Title: Cavia porcellus PICALM (ENTH domain-containing protein)

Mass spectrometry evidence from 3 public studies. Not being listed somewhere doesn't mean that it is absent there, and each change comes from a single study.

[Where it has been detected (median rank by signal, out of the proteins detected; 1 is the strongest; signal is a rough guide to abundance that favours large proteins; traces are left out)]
sclera	rank 730 of 6100 (1 study)
choroid	rank 870 of 6700 (1 study)
retina	rank 1900 of 6600 (1 study)
cochlea	rank 910 of 1300 (1 study)

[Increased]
aortic constriction plus isoproterenol heart failure vs sham control, in left ventricle free wall of guinea pig hearts: 1.5× (n=4)